Proximity partners of epsin 1 in human A549 lung cells during influenza A virus entry, compared with a GFP control (TurboID)

Epsin 1 is an endocytic adaptor that influenza A virus relies on for uptake through clathrin-coated pits. Human A549 cells stably expressing epsin 1 or GFP fused to the biotin ligase TurboID were serum-starved and bound with influenza A/WSN/33 (H1N1) at a multiplicity of 100 on ice. They were then given biotin and warmed to 37°C for 30 minutes to label proteins near each fusion during virus internalization. Biotinylated proteins were captured on streptavidin beads, and the GFP fusion marks background labelling.

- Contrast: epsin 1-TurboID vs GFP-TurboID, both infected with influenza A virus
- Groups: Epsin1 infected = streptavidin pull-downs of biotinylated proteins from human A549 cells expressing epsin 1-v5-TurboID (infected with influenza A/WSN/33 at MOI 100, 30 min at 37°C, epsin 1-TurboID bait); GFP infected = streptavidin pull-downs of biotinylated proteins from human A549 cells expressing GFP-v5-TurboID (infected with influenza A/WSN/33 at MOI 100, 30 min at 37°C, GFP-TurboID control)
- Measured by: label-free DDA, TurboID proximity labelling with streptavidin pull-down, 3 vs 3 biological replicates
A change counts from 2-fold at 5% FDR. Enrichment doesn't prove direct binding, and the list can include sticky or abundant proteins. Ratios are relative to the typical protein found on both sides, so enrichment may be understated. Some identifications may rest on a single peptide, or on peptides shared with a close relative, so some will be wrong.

Of 1157 proteins compared, 6 were enriched.

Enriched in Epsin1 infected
EPN1: 4800x, 3/3 agree, q=0.001; EPS15L1: 95x, 3/3 agree, q=0.002; CLINT1: 58x, 3/3 agree, q=0.001; AP2A1: 29x, 3/3 agree, q=0.01; PICALM: 17x, 3/3 agree, q=0.006; AGFG1: 6.9x, 3/3 agree, q=0.01.

Epsin 1 is the overexpressed bait itself. The other enriched proteins are clathrin-mediated endocytosis adaptors and accessory proteins known to work with epsin: EPS15L1, the AP-2 adaptor subunit AP2A1, CLINT1 (epsinR), PICALM (CALM) and AGFG1. Because both fusions were infected, this comparison shows what lies near epsin 1 during uptake; it does not by itself show what changes because of the virus.